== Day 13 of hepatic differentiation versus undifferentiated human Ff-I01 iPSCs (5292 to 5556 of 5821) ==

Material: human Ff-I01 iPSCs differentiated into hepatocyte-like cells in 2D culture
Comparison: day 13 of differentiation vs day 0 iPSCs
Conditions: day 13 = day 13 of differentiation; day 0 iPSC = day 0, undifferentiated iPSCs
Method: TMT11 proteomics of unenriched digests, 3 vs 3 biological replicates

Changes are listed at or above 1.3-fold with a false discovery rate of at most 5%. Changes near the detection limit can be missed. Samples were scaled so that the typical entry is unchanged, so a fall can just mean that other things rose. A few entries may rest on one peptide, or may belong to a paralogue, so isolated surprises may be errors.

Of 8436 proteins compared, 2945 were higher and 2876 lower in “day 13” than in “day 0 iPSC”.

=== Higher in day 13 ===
OXLD1 Oxidoreductase-like domain-containing protein 1 [Q5BKU9]: 1.5-fold, 3/3 agree, q=0.02
MRPL53 Large ribosomal subunit protein mL53 [Q96EL3]: 1.5-fold, 3/3 agree, q=0.005
CMPK1 UMP-CMP kinase [P30085]: 1.5-fold, 3/3 agree, q=0.01
MT-ATP8 ATP synthase F(0) complex subunit 8 [P03928]: 1.5-fold, 3/3 agree, q=0.004
XPNPEP3 Xaa-Pro aminopeptidase 3 [Q9NQH7]: 1.5-fold, 3/3 agree, q=0.009
SNX33 Sorting nexin-33 [Q8WV41]: 1.5-fold, 3/3 agree, q=0.009
NBR1 Next to BRCA1 gene 1 protein [B7Z5R6]: 1.5-fold, 3/3 agree, q=0.03
RDH13 Retinol dehydrogenase 13 [Q8NBN7]: 1.5-fold, 3/3 agree, q=0.01
XXYLT1 Xyloside xylosyltransferase 1 [Q8NBI6]: 1.5-fold, 3/3 agree, q=0.02
SUN1 SUN domain-containing protein 1 [E9PHI4]: 1.5-fold, 3/3 agree, q=0.01
UGDH UDP-glucose 6-dehydrogenase [O60701]: 1.5-fold, 3/3 agree, q=0.005
SEPTIN9 Septin-9 [Q9UHD8]: 1.5-fold, 3/3 agree, q=0.003
MMTAG2 Multiple myeloma tumor-associated protein 2 [Q9BU76]: 1.5-fold, 3/3 agree, q=0.005
RELL1 RELT-like protein 1 [Q8IUW5]: 1.5-fold, 3/3 agree, q=0.02
MAIP1 m-AAA protease-interacting protein 1, mitochondrial [Q8WWC4]: 1.5-fold, 3/3 agree, q=0.006
TIMM13 Mitochondrial import inner membrane translocase subunit Tim13 [Q9Y5L4]: 1.5-fold, 3/3 agree, q=0.006
MRPS23 Small ribosomal subunit protein mS23 [Q9Y3D9]: 1.5-fold, 3/3 agree, q=0.003
TAGLN2 Transgelin-2 [P37802]: 1.5-fold, 3/3 agree, q=0.005
LLGL1 Lethal(2) giant larvae protein homolog 1 [Q15334]: 1.5-fold, 3/3 agree, q=0.005
STARD7 StAR-related lipid transfer protein 7, mitochondrial [Q9NQZ5]: 1.5-fold, 3/3 agree, q=0.01
LRRFIP1 Leucine-rich repeat flightless-interacting protein 1 [Q32MZ4]: 1.5-fold, 3/3 agree, q=0.004
BSG Basigin [P35613]: 1.5-fold, 3/3 agree, q=0.005
NLRX1 NLR family member X1 [Q86UT6]: 1.5-fold, 3/3 agree, q=0.01
COMMD5 COMM domain-containing protein 5 [Q9GZQ3]: 1.5-fold, 3/3 agree, q=0.02
NDUFS1 NADH-ubiquinone oxidoreductase 75 kDa subunit, mitochondrial [P28331]: 1.5-fold, 3/3 agree, q=0.003
COG7 Conserved oligomeric Golgi complex subunit 7 [P83436]: 1.5-fold, 3/3 agree, q=0.003
SEC16A Protein transport protein Sec16A [O15027]: 1.5-fold, 3/3 agree, q=0.004
MRPS7 28S ribosomal protein S7, mitochondrial [J3QLS3]: 1.5-fold, 3/3 agree, q=0.003
MRPL17 Large ribosomal subunit protein bL17m [Q9NRX2]: 1.5-fold, 3/3 agree, q=0.003
MED26 Mediator of RNA polymerase II transcription subunit 26 [O95402]: 1.5-fold, 3/3 agree, q=0.03
FASTKD5 FAST kinase domain-containing protein 5, mitochondrial [Q7L8L6]: 1.5-fold, 3/3 agree, q=0.01
SEC31A Protein transport protein Sec31A [D6REX3]: 1.5-fold, 3/3 agree, q=0.04
ARMCX1 Armadillo repeat-containing X-linked protein 1 [Q9P291]: 1.5-fold, 3/3 agree, q=0.005
SYNE2 Nesprin-2 [Q8WXH0]: 1.5-fold, 3/3 agree, q=0.003
NDUFB3 NADH dehydrogenase [ubiquinone] 1 beta subcomplex subunit 3 [O43676]: 1.5-fold, 3/3 agree, q=0.005
TMEM65 Transmembrane protein 65 [Q6PI78]: 1.5-fold, 3/3 agree, q=0.02
TPM4 Tropomyosin alpha-4 chain [P67936]: 1.5-fold, 3/3 agree, q=0.005
EAF1 ELL-associated factor 1 [Q96JC9]: 1.5-fold, 3/3 agree, q=0.04
PRKAR1A cAMP-dependent protein kinase type I-alpha regulatory subunit [P10644]: 1.5-fold, 3/3 agree, q=0.003
TMEM126B Complex I assembly factor TMEM126B, mitochondrial [H0YEG5]: 1.5-fold, 3/3 agree, q=0.02
PHRF1 PHD and RING finger domain-containing protein 1 [E9PJ24]: 1.5-fold, 3/3 agree, q=0.02
CLK1 Dual specificity protein kinase CLK1 [P49759]: 1.5-fold, 3/3 agree, q=0.05
PPP1R10 Serine/threonine-protein phosphatase 1 regulatory subunit 10 [Q96QC0]: 1.5-fold, 3/3 agree, q=0.004
IMMT MICOS complex subunit MIC60 [Q16891]: 1.5-fold, 3/3 agree, q=0.003
DIAPH1 Protein diaphanous homolog 1 [E9PEZ3]: 1.5-fold, 3/3 agree, q=0.003
TMEM128 Transmembrane protein 128 [B7Z3K1]: 1.5-fold, 3/3 agree, q=0.04
EARS2 Probable glutamate--tRNA ligase, mitochondrial [H3BTB7]: 1.5-fold, 3/3 agree, q=0.009
DAP3 Small ribosomal subunit protein mS29 [P51398]: 1.5-fold, 3/3 agree, q=0.003
BAZ2A Bromodomain adjacent to zinc finger domain protein 2A [J3QK86]: 1.5-fold, 3/3 agree, q=0.03
H7C1Q1 Cytosolic arginine sensor for mTORC1 subunit 1: 1.5-fold, 3/3 agree, q=0.04
RBM15B Putative RNA-binding protein 15B [Q8NDT2]: 1.5-fold, 3/3 agree, q=0.006
ARPC5L Actin-related protein 2/3 complex subunit 5-like protein [Q9BPX5]: 1.5-fold, 3/3 agree, q=0.006
TRIP12 E3 ubiquitin-protein ligase TRIP12 [Q14669]: 1.5-fold, 3/3 agree, q=0.003
GRPEL1 GrpE protein homolog 1, mitochondrial [Q9HAV7]: 1.5-fold, 3/3 agree, q=0.02
INPP5K Inositol polyphosphate 5-phosphatase K [B7Z4V9]: 1.5-fold, 3/3 agree, q=0.02
NHSL1 NHS-like protein 1 [Q5SYE7]: 1.5-fold, 3/3 agree, q=0.02
ZDHHC17 Palmitoyltransferase ZDHHC17 [Q8IUH5]: 1.5-fold, 3/3 agree, q=0.01
RAB30 Ras-related protein Rab-30 [Q15771]: 1.5-fold, 3/3 agree, q=0.03
TOR2A Torsin-2A [Q5JU69]: 1.5-fold, 3/3 agree, q=0.04
RILPL1 RILP-like protein 1 [Q5EBL4]: 1.5-fold, 3/3 agree, q=0.02
LIN7C Protein lin-7 homolog C [Q9NUP9]: 1.5-fold, 3/3 agree, q=0.003
PDPK1 3-phosphoinositide-dependent protein kinase 1 [E9PER6]: 1.5-fold, 3/3 agree, q=0.01
PCTP Phosphatidylcholine transfer protein [Q9UKL6]: 1.5-fold, 3/3 agree, q=0.02
STK11 Serine/threonine-protein kinase STK11 [Q15831]: 1.5-fold, 3/3 agree, q=0.04
AGPAT5 1-acyl-sn-glycerol-3-phosphate acyltransferase epsilon [Q9NUQ2]: 1.5-fold, 3/3 agree, q=0.01
AARS2 Alanine--tRNA ligase, mitochondrial [Q5JTZ9]: 1.5-fold, 3/3 agree, q=0.007
CPXM1 Probable carboxypeptidase X1 [Q96SM3]: 1.5-fold, 3/3 agree, q=0.03
RUFY3 Protein RUFY3 [Q7L099]: 1.5-fold, 3/3 agree, q=0.005
CTTN Src substrate cortactin [Q14247]: 1.5-fold, 3/3 agree, q=0.005
TXN2 Thioredoxin, mitochondrial [Q99757]: 1.5-fold, 3/3 agree, q=0.01
C1GALT1C1 C1GALT1-specific chaperone 1 [Q96EU7]: 1.5-fold, 3/3 agree, q=0.03
MESD LRP chaperone MESD [Q14696]: 1.5-fold, 3/3 agree, q=0.02
ERO1A ERO1-like protein alpha [Q96HE7]: 1.5-fold, 3/3 agree, q=0.01
DIDO1 Death-inducer obliterator 1 [Q9BTC0]: 1.5-fold, 3/3 agree, q=0.003
NEK7 Serine/threonine-protein kinase Nek7 [Q8TDX7]: 1.5-fold, 3/3 agree, q=0.04
ARHGEF12 Rho guanine nucleotide exchange factor 12 [Q9NZN5]: 1.5-fold, 3/3 agree, q=0.03
ZFR Zinc finger RNA-binding protein [Q96KR1]: 1.5-fold, 3/3 agree, q=0.003
SNX17 Sorting nexin-17 [Q15036]: 1.5-fold, 3/3 agree, q=0.01
ARHGEF11 Rho guanine nucleotide exchange factor 11 [O15085]: 1.5-fold, 3/3 agree, q=0.03
AMT Aminomethyltransferase, mitochondrial [P48728]: 1.5-fold, 3/3 agree, q=0.007
MRPL11 Large ribosomal subunit protein uL11m [Q9Y3B7]: 1.5-fold, 3/3 agree, q=0.002
TFAM Transcription factor A, mitochondrial [Q00059]: 1.5-fold, 3/3 agree, q=0.005
SUPT20H Transcription factor SPT20 homolog [B4E2D5]: 1.5-fold, 3/3 agree, q=0.05
ISOC2 Isochorismatase domain-containing protein 2, mitochondrial [K7ENV7]: 1.5-fold, 3/3 agree, q=0.01
PYM1 Partner of Y14 and mago [Q9BRP8]: 1.5-fold, 3/3 agree, q=0.003
CDC42EP4 Cdc42 effector protein 4 [Q9H3Q1]: 1.5-fold, 3/3 agree, q=0.007
SHTN1 Shootin-1 [A0MZ66]: 1.5-fold, 3/3 agree, q=0.01
MRPS28 Small ribosomal subunit protein bS1m [Q9Y2Q9]: 1.5-fold, 3/3 agree, q=0.009
PDE4DIP Myomegalin [Q5VU43]: 1.5-fold, 3/3 agree, q=0.01
SREBF2 Sterol regulatory element-binding protein 2 [Q12772]: 1.5-fold, 3/3 agree, q=0.01
TRMT61B tRNA (adenine(58)-N(1))-methyltransferase, mitochondrial [Q9BVS5]: 1.5-fold, 3/3 agree, q=0.01
FAM83H Protein FAM83H [Q6ZRV2]: 1.5-fold, 3/3 agree, q=0.04
CDK5 Cyclin-dependent kinase 5 [Q00535]: 1.5-fold, 3/3 agree, q=0.01
BLOC1S4 Biogenesis of lysosome-related organelles complex 1 subunit 4 [Q9NUP1]: 1.5-fold, 3/3 agree, q=0.04
MRPS14 Small ribosomal subunit protein uS14m [O60783]: 1.5-fold, 3/3 agree, q=0.01
IGF2BP2 Insulin-like growth factor 2 mRNA-binding protein 2 [F8W930]: 1.5-fold, 3/3 agree, q=0.003
NDUFA6 NADH dehydrogenase [ubiquinone] 1 alpha subcomplex subunit 6 [P56556]: 1.5-fold, 3/3 agree, q=0.008
FIP1L1 Pre-mRNA 3'-end-processing factor FIP1 [Q6UN15]: 1.5-fold, 3/3 agree, q=0.004
PIP4K2C Phosphatidylinositol 5-phosphate 4-kinase type-2 gamma [Q8TBX8]: 1.5-fold, 3/3 agree, q=0.007
TJP1 Tight junction protein ZO-1 [G3V1L9]: 1.5-fold, 3/3 agree, q=0.01
EPB41L2 Band 4.1-like protein 2 [O43491]: 1.5-fold, 3/3 agree, q=0.007
PAK4 Serine/threonine-protein kinase PAK 4 [O96013]: 1.5-fold, 3/3 agree, q=0.005
MPG DNA-3-methyladenine glycosylase [P29372]: 1.5-fold, 3/3 agree, q=0.01
RBM28 RNA-binding protein 28 [Q9NW13]: 1.5-fold, 3/3 agree, q=0.004
OSBPL8 Oxysterol-binding protein-related protein 8 [Q9BZF1]: 1.5-fold, 3/3 agree, q=0.006
INTS7 Integrator complex subunit 7 [Q9NVH2]: 1.5-fold, 3/3 agree, q=0.009
DNAJA3 DnaJ homolog subfamily A member 3, mitochondrial [Q96EY1]: 1.5-fold, 3/3 agree, q=0.007
MED13 Mediator of RNA polymerase II transcription subunit 13 [Q9UHV7]: 1.5-fold, 3/3 agree, q=0.03
INTS12 Integrator complex subunit 12 [Q96CB8]: 1.5-fold, 3/3 agree, q=0.03
ARCN1 Coatomer subunit delta [P48444]: 1.5-fold, 3/3 agree, q=0.004
DEF8 Differentially expressed in FDCP 8 homolog [Q6ZN54]: 1.5-fold, 3/3 agree, q=0.04
MRPS6 Small ribosomal subunit protein bS6m [P82932]: 1.5-fold, 3/3 agree, q=0.007
FSAF1 40S small subunit processome assembly factor 1 [Q8NDD1]: 1.5-fold, 3/3 agree, q=0.02
MRPL54 Large ribosomal subunit protein mL54 [Q6P161]: 1.5-fold, 3/3 agree, q=0.01
ZC3HAV1 Zinc finger CCCH-type antiviral protein 1 [C9J6P4]: 1.5-fold, 3/3 agree, q=0.004
FECH Ferrochelatase, mitochondrial [P22830]: 1.5-fold, 3/3 agree, q=0.02
KIAA1671 Uncharacterized protein KIAA1671 [Q9BY89]: 1.5-fold, 3/3 agree, q=0.006
FAM169A Soluble lamin-associated protein of 75 kDa [Q9Y6X4]: 1.5-fold, 3/3 agree, q=0.01
POLG DNA polymerase subunit gamma-1 [P54098]: 1.5-fold, 3/3 agree, q=0.02
CHD6 Chromodomain-helicase-DNA-binding protein 6 [Q8TD26]: 1.5-fold, 3/3 agree, q=0.03
POLDIP3 Polymerase delta-interacting protein 3 [Q9BY77]: 1.5-fold, 3/3 agree, q=0.02
COPB2 Coatomer subunit beta' [P35606]: 1.5-fold, 3/3 agree, q=0.005
CPT2 Carnitine O-palmitoyltransferase 2, mitochondrial [P23786]: 1.4-fold, 3/3 agree, q=0.006
RECQL5 ATP-dependent DNA helicase Q5 [O94762]: 1.4-fold, 3/3 agree, q=0.008
C1GALT1 Glycoprotein-N-acetylgalactosamine 3-beta-galactosyltransferase 1 [Q9NS00]: 1.4-fold, 3/3 agree, q=0.02
M6PR Cation-dependent mannose-6-phosphate receptor [P20645]: 1.4-fold, 3/3 agree, q=0.02
CDK18 Cyclin-dependent kinase 18 [Q07002]: 1.4-fold, 3/3 agree, q=0.008
NFKB1 Nuclear factor NF-kappa-B p105 subunit [P19838]: 1.4-fold, 3/3 agree, q=0.03
SCAMP1 Secretory carrier-associated membrane protein 1 [O15126]: 1.4-fold, 3/3 agree, q=0.02
TSFM Elongation factor Ts, mitochondrial [P43897]: 1.4-fold, 3/3 agree, q=0.004
SPTAN1 Spectrin alpha chain, non-erythrocytic 1 [Q13813]: 1.4-fold, 3/3 agree, q=0.003
GYS1 Glycogen [starch] synthase, muscle [P13807]: 1.4-fold, 3/3 agree, q=0.009

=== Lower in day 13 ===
HEMK2 Methyltransferase HEMK2 [Q9Y5N5]: 1.4-fold, 3/3 agree, q=0.04
DYNC1LI2 Cytoplasmic dynein 1 light intermediate chain 2 [O43237]: 1.4-fold, 3/3 agree, q=0.02
NELFA Negative elongation factor A [Q9H3P2]: 1.4-fold, 3/3 agree, q=0.01
EXOSC4 Exosome complex component RRP41 [Q9NPD3]: 1.4-fold, 3/3 agree, q=0.01
SNF8 Vacuolar-sorting protein SNF8 [Q96H20]: 1.4-fold, 3/3 agree, q=0.01
GRPEL2 GrpE protein homolog 2, mitochondrial [Q8TAA5]: 1.4-fold, 3/3 agree, q=0.02
URB2 Unhealthy ribosome biogenesis protein 2 homolog [Q14146]: 1.4-fold, 3/3 agree, q=0.01
EFHD2 EF-hand domain-containing protein D2 [Q96C19]: 1.4-fold, 3/3 agree, q=0.02
TMA7 Translation machinery-associated protein 7 [Q9Y2S6]: 1.4-fold, 3/3 agree, q=0.01
EPHA1 Ephrin type-A receptor 1 [P21709]: 1.4-fold, 3/3 agree, q=0.02
DAZAP1 DAZ-associated protein 1 [Q96EP5]: 1.4-fold, 3/3 agree, q=0.005
AKT2 non-specific serine/threonine protein kinase [M0R0P9]: 1.4-fold, 3/3 agree, q=0.02
ARFGAP2 ADP-ribosylation factor GTPase-activating protein 2 [Q8N6H7]: 1.4-fold, 3/3 agree, q=0.007
TRIM21 E3 ubiquitin-protein ligase TRIM21 [F5H012]: 1.4-fold, 3/3 agree, q=0.02
DHX29 ATP-dependent RNA helicase DHX29 [Q7Z478]: 1.4-fold, 3/3 agree, q=0.008
NKIRAS2 NF-kappa-B inhibitor-interacting Ras-like protein 2 [C9JPP2]: 1.4-fold, 3/3 agree, q=0.03
U2SURP U2 snRNP-associated SURP motif-containing protein [O15042]: 1.4-fold, 3/3 agree, q=0.004
LYPLA1 Acyl-protein thioesterase 1 [O75608]: 1.4-fold, 3/3 agree, q=0.005
PPP1R12A Protein phosphatase 1 regulatory subunit 12A [O14974]: 1.4-fold, 3/3 agree, q=0.005
RAD23B UV excision repair protein RAD23 homolog B [P54727]: 1.4-fold, 3/3 agree, q=0.01
PRPF18 Pre-mRNA-splicing factor 18 [Q99633]: 1.4-fold, 3/3 agree, q=0.02
NGLY1 Peptide-N(4)-(N-acetyl-beta-glucosaminyl)asparagine amidase [Q96IV0]: 1.4-fold, 3/3 agree, q=0.02
ZNF608 Zinc finger protein 608 [Q9ULD9]: 1.4-fold, 3/3 agree, q=0.03
VCPIP1 Deubiquitinating protein VCPIP1 [Q96JH7]: 1.4-fold, 3/3 agree, q=0.03
DENND10 DENN domain-containing protein 10 [Q8TCE6]: 1.4-fold, 3/3 agree, q=0.03
MEAF6 Chromatin modification-related protein MEAF6 [Q9HAF1]: 1.4-fold, 3/3 agree, q=0.02
RPL13 Large ribosomal subunit protein eL13 [P26373]: 1.4-fold, 3/3 agree, q=0.006
NLGN4X Neuroligin-4, X-linked [Q8N0W4]: 1.4-fold, 3/3 agree, q=0.05
SCPEP1 Retinoid-inducible serine carboxypeptidase [Q9HB40]: 1.4-fold, 3/3 agree, q=0.05
ABCC1 Multidrug resistance-associated protein 1 [P33527]: 1.4-fold, 3/3 agree, q=0.03
DUS1L tRNA-dihydrouridine(16/17) synthase [NAD(P)(+)]-like [Q6P1R4]: 1.4-fold, 3/3 agree, q=0.04
SCAI Protein SCAI [Q8N9R8]: 1.4-fold, 3/3 agree, q=0.03
ECHDC1 Ethylmalonyl-CoA decarboxylase [Q9NTX5]: 1.4-fold, 3/3 agree, q=0.008
RACGAP1 Rac GTPase-activating protein 1 [Q9H0H5]: 1.4-fold, 3/3 agree, q=0.03
RASAL2 Ras GTPase-activating protein nGAP [B1AKC7]: 1.4-fold, 3/3 agree, q=0.05
SKP1 S-phase kinase-associated protein 1 [E5RJR5]: 1.4-fold, 3/3 agree, q=0.004
SIN3A Paired amphipathic helix protein Sin3a [Q96ST3]: 1.4-fold, 3/3 agree, q=0.005
CDV3 Protein CDV3 homolog [Q9UKY7]: 1.4-fold, 3/3 agree, q=0.01
INPPL1 Phosphatidylinositol 3,4,5-trisphosphate 5-phosphatase 2 [O15357]: 1.4-fold, 3/3 agree, q=0.01
ESS2 Splicing factor ESS-2 homolog [Q96DF8]: 1.4-fold, 3/3 agree, q=0.04
RPS6 Small ribosomal subunit protein eS6 [P62753]: 1.4-fold, 3/3 agree, q=0.008
PRKRIP1 PRKR-interacting protein 1 [Q9H875]: 1.4-fold, 3/3 agree, q=0.02
CXXC1 CXXC-type zinc finger protein 1 [Q9P0U4]: 1.4-fold, 3/3 agree, q=0.02
SH3GL1 Endophilin-A2 [Q99961]: 1.4-fold, 3/3 agree, q=0.009
INTS9 Integrator complex subunit 9 [Q9NV88]: 1.4-fold, 3/3 agree, q=0.01
PJA2 E3 ubiquitin-protein ligase Praja-2 [O43164]: 1.4-fold, 3/3 agree, q=0.04
SNX12 Sorting nexin-12 [Q9UMY4]: 1.4-fold, 3/3 agree, q=0.006
RNH1 Ribonuclease inhibitor [P13489]: 1.4-fold, 3/3 agree, q=0.01
WDR74 WD repeat-containing protein 74 [Q6RFH5]: 1.4-fold, 3/3 agree, q=0.01
CNOT2 CCR4-NOT transcription complex subunit 2 [F8VV52]: 1.4-fold, 3/3 agree, q=0.009
HACL1 2-hydroxyacyl-CoA lyase 1 [Q9UJ83]: 1.4-fold, 3/3 agree, q=0.01
MLST8 Target of rapamycin complex subunit LST8 [Q9BVC4]: 1.4-fold, 3/3 agree, q=0.03
METTL14 N(6)-adenosine-methyltransferase non-catalytic subunit METTL14 [Q9HCE5]: 1.4-fold, 3/3 agree, q=0.01
VASP Vasodilator-stimulated phosphoprotein [P50552]: 1.4-fold, 3/3 agree, q=0.02
Mgu Uroporphyrinogen-III synthase [P10746]: 1.4-fold, 3/3 agree, q=0.04
ASCC1 Activating signal cointegrator 1 complex subunit 1 [Q8N9N2]: 1.4-fold, 3/3 agree, q=0.01
CTSC Dipeptidyl peptidase 1 [P53634]: 1.4-fold, 3/3 agree, q=0.03
EMSY BRCA2-interacting transcriptional repressor EMSY [Q7Z589]: 1.4-fold, 3/3 agree, q=0.04
TRAFD1 TRAF-type zinc finger domain-containing protein 1 [O14545]: 1.4-fold, 3/3 agree, q=0.02
AMPD2 AMP deaminase 2 [Q01433]: 1.4-fold, 3/3 agree, q=0.02
BPNT1 3'(2'),5'-bisphosphate nucleotidase 1 [O95861]: 1.4-fold, 3/3 agree, q=0.03
ZNF280C Zinc finger protein 280C [Q8ND82]: 1.4-fold, 3/3 agree, q=0.02
PSMA2 Proteasome subunit alpha type-2 [P25787]: 1.4-fold, 3/3 agree, q=0.005
RPL23 Large ribosomal subunit protein uL14 [P62829]: 1.4-fold, 3/3 agree, q=0.01
RPL37A 60S ribosomal protein L37a [C9J4Z3]: 1.4-fold, 3/3 agree, q=0.009
TRAPPC8 Trafficking protein particle complex subunit 8 [J3QQJ5]: 1.4-fold, 3/3 agree, q=0.009
SMAD2 Mothers against decapentaplegic homolog 2 [Q15796]: 1.4-fold, 3/3 agree, q=0.02
G3BP2 Ras GTPase-activating protein-binding protein 2 [Q9UN86]: 1.4-fold, 3/3 agree, q=0.01
VWA9 von Willebrand factor A domain-containing protein 9 [B4DVT3]: 1.4-fold, 3/3 agree, q=0.01
PTK2 Focal adhesion kinase 1 [H0YBP1]: 1.4-fold, 3/3 agree, q=0.005
ENY2 Transcription and mRNA export factor ENY2 [Q9NPA8]: 1.4-fold, 3/3 agree, q=0.009
POLR1H DNA-directed RNA polymerase I subunit RPA12 [Q9P1U0]: 1.4-fold, 3/3 agree, q=0.03
RPL32 60S ribosomal protein L32 [D3YTB1]: 1.4-fold, 3/3 agree, q=0.005
HDHD5 Haloacid dehalogenase-like hydrolase domain-containing 5 [Q9BXW7]: 1.4-fold, 3/3 agree, q=0.01
SMARCE1 SWI/SNF-related matrix-associated actin-dependent regulator of chromatin subfamily E member 1 [Q969G3]: 1.4-fold, 3/3 agree, q=0.006
PELP1 Proline-, glutamic acid- and leucine-rich protein 1 [C9JFV4]: 1.4-fold, 3/3 agree, q=0.03
GOT2 Aspartate aminotransferase, mitochondrial [P00505]: 1.4-fold, 3/3 agree, q=0.01
CPNE3 Copine-3 [O75131]: 1.4-fold, 3/3 agree, q=0.02
PPIH Peptidyl-prolyl cis-trans isomerase H [O43447]: 1.4-fold, 3/3 agree, q=0.005
NUP160 Nuclear pore complex protein Nup160 [Q12769]: 1.4-fold, 3/3 agree, q=0.007
RAD50 DNA repair protein RAD50 [Q92878]: 1.4-fold, 3/3 agree, q=0.007
CHCHD2 Coiled-coil-helix-coiled-coil-helix domain-containing protein 2 [Q9Y6H1]: 1.4-fold, 3/3 agree, q=0.02
MTFMT Methionyl-tRNA formyltransferase, mitochondrial [Q96DP5]: 1.4-fold, 3/3 agree, q=0.03
SGF29 SAGA-associated factor 29 [Q96ES7]: 1.4-fold, 3/3 agree, q=0.02
RPL12 Large ribosomal subunit protein uL11 [P30050]: 1.4-fold, 3/3 agree, q=0.007
C1D Nuclear nucleic acid-binding protein C1D [J3KPZ4]: 1.4-fold, 3/3 agree, q=0.01
NUP214 Nuclear pore complex protein Nup214 [P35658]: 1.4-fold, 3/3 agree, q=0.007
ACTR1B Beta-centractin [P42025]: 1.4-fold, 3/3 agree, q=0.03
NFRKB Nuclear factor related to kappa-B-binding protein [Q6P4R8]: 1.4-fold, 3/3 agree, q=0.01
FAM50A Protein FAM50A [Q14320]: 1.4-fold, 3/3 agree, q=0.04
ZNF207 BUB3-interacting and GLEBS motif-containing protein ZNF207 [J3QRS9]: 1.4-fold, 3/3 agree, q=0.008
SH3BP4 SH3 domain-binding protein 4 [Q9P0V3]: 1.4-fold, 3/3 agree, q=0.02
CARMIL1 F-actin-uncapping protein LRRC16A [Q5VZK9]: 1.4-fold, 3/3 agree, q=0.02
VIPAS39 Spermatogenesis-defective protein 39 homolog [G3V4K3]: 1.4-fold, 3/3 agree, q=0.03
MRE11 Double-strand break repair protein MRE11 [P49959]: 1.4-fold, 3/3 agree, q=0.01
NRBP1 Nuclear receptor-binding protein [Q9UHY1]: 1.4-fold, 3/3 agree, q=0.02
UBQLN2 Ubiquilin-2 [Q9UHD9]: 1.4-fold, 3/3 agree, q=0.009
CSNK2B Casein kinase II subunit beta [Q5SRQ6]: 1.4-fold, 3/3 agree, q=0.005
CD2AP CD2-associated protein [Q9Y5K6]: 1.4-fold, 3/3 agree, q=0.01
NIT1 Deaminated glutathione amidase [Q86X76]: 1.4-fold, 3/3 agree, q=0.02
INTS11 Integrator complex subunit 11 [Q5TA45]: 1.4-fold, 3/3 agree, q=0.01
SRSF5 Serine/arginine-rich splicing factor 5 [Q13243]: 1.4-fold, 3/3 agree, q=0.006
SNRPN Small nuclear ribonucleoprotein-associated proteins B and B [J3QLE5]: 1.4-fold, 3/3 agree, q=0.009
VPS51 Vacuolar protein sorting-associated protein 51 homolog [Q9UID3]: 1.4-fold, 3/3 agree, q=0.03
GNL3L Guanine nucleotide-binding protein-like 3-like protein [Q9NVN8]: 1.4-fold, 3/3 agree, q=0.02
GSTP1 Glutathione S-transferase P [P09211]: 1.4-fold, 3/3 agree, q=0.02
CHM Rab proteins geranylgeranyltransferase component A 1 [B4DRL9]: 1.4-fold, 3/3 agree, q=0.03
MTHFD1L Monofunctional C1-tetrahydrofolate synthase, mitochondrial [Q6UB35]: 1.4-fold, 3/3 agree, q=0.03
MAP2K4 Dual specificity mitogen-activated protein kinase kinase 4 [P45985]: 1.4-fold, 3/3 agree, q=0.01
ISOC1 Isochorismatase domain-containing protein 1 [Q96CN7]: 1.4-fold, 3/3 agree, q=0.02
SNRPA1 U2 small nuclear ribonucleoprotein A' [P09661]: 1.4-fold, 3/3 agree, q=0.01
TBL1XR1 F-box-like/WD repeat-containing protein TBL1XR1 [Q9BZK7]: 1.4-fold, 3/3 agree, q=0.02
OCIAD2 OCIA domain-containing protein 2 [Q56VL3]: 1.4-fold, 3/3 agree, q=0.02
RSL1D1 Ribosomal L1 domain-containing protein 1 [O76021]: 1.4-fold, 3/3 agree, q=0.009
YRDC Threonylcarbamoyl-AMP synthase [Q86U90]: 1.4-fold, 3/3 agree, q=0.02
RBM39 RNA-binding protein 39 [Q14498]: 1.4-fold, 3/3 agree, q=0.007
DDX24 ATP-dependent RNA helicase DDX24 [G3V529]: 1.4-fold, 3/3 agree, q=0.05
PTPN23 Tyrosine-protein phosphatase non-receptor type 23 [Q9H3S7]: 1.4-fold, 3/3 agree, q=0.01
SNRNP200 U5 small nuclear ribonucleoprotein 200 kDa helicase [O75643]: 1.4-fold, 3/3 agree, q=0.008
NUP188 Nucleoporin NUP188 [Q5SRE5]: 1.4-fold, 3/3 agree, q=0.008
INTS3 Integrator complex subunit 3 [Q68E01]: 1.4-fold, 3/3 agree, q=0.009
ME1 NADP-dependent malic enzyme [P48163]: 1.4-fold, 3/3 agree, q=0.03
CEP85 Centrosomal protein of 85 kDa [Q6P2H3]: 1.4-fold, 3/3 agree, q=0.04
PLPBP Pyridoxal phosphate homeostasis protein [O94903]: 1.4-fold, 3/3 agree, q=0.01
POLR2E DNA-directed RNA polymerases I, II, and III subunit RPABC1 [P19388]: 1.4-fold, 3/3 agree, q=0.008
RPL27A 60S ribosomal protein L27a [E9PLL6]: 1.4-fold, 3/3 agree, q=0.008
BCAS3 BCAS3 microtubule associated cell migration factor [Q9H6U6]: 1.4-fold, 3/3 agree, q=0.05
NOC4L Nucleolar complex protein 4 homolog [Q9BVI4]: 1.4-fold, 3/3 agree, q=0.02
EIF4G1 Eukaryotic translation initiation factor 4 gamma 1 [E7EX73]: 1.4-fold, 3/3 agree, q=0.009
SEH1L Nucleoporin SEH1 [Q96EE3]: 1.4-fold, 3/3 agree, q=0.009
PSME4 Proteasome activator complex subunit 4 [Q14997]: 1.4-fold, 3/3 agree, q=0.02
RSBN1L Lysine-specific demethylase RSBN1L [Q6PCB5]: 1.4-fold, 3/3 agree, q=0.05
HNRNPK Heterogeneous nuclear ribonucleoprotein K [P61978]: 1.4-fold, 3/3 agree, q=0.02